# TG 20:5_32:0

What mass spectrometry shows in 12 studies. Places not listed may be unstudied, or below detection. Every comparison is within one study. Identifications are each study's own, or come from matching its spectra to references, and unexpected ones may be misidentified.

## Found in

blood plasma (Homo sapiens) [3 studies]
liver (Mus musculus) [2 studies]
blood serum (Homo sapiens) [1 study]
umbilical cord blood plasma (Homo sapiens) [1 study]
MCF-7 cells (Homo sapiens) [1 study]
T-47D cells (Homo sapiens) [1 study]
A549 cells (Homo sapiens) [1 study]
liver tumor (Mus musculus) [1 study]
blood plasma (Mus musculus) [1 study]
white adipose tissue (Myotis lucifugus) [1 study]

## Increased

streptozotocin-induced diabetes (16 weeks) vs non-diabetic vehicle [blood plasma of adult male FVB/NJ mice]: 2.6x (n=6)
TLR3 ligand (48 h) vs no ligand, both preloaded with acetylated LDL [bone marrow-derived macrophages from male C57BL/6J mice]: 6.1x (n=4)
TLR4 ligand (48 h) vs no ligand, both preloaded with acetylated LDL [bone marrow-derived macrophages from male C57BL/6J mice]: 20x (n=4)
TLR7 ligand (48 h) vs no ligand, both preloaded with acetylated LDL [bone marrow-derived macrophages from male C57BL/6J mice]: 8.3x (n=4)
high fat diet vs control diet, both PBS injected [liver of adult male C57BL/6N mice]: 8.5x (n=4)
giredestrant (1 nM, 7 days) vs DMSO [human MCF-7 breast cancer cells]: 3.8x (n=4)
palbociclib (200 nM, 7 days) vs DMSO [human MCF-7 breast cancer cells]: 1.8x (n=4)
giredestrant plus palbociclib (7 days) vs DMSO [human MCF-7 breast cancer cells]: 7.6x (n=4)
giredestrant (1 nM, 7 days) vs DMSO [human T-47D breast cancer cells]: 1.6x (n=4)
giredestrant plus palbociclib (7 days) vs DMSO [human T-47D breast cancer cells]: 2.5x (n=4)